## ppib.S (Peptidyl-prolyl cis-trans isomerase) in Xenopus laevis

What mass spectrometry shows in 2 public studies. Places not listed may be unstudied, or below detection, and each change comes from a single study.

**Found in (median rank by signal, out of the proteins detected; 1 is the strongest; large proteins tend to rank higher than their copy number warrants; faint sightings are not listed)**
- animal cap blastomeres | no. 230 of 740 (1 study)
- D11 blastomere | no. 210 of 430 (1 study)

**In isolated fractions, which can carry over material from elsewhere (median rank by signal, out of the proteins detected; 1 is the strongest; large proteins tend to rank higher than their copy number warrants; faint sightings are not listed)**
- D11 blastomere, aspirated subcellular portion | no. 330 of 1200 (1 study)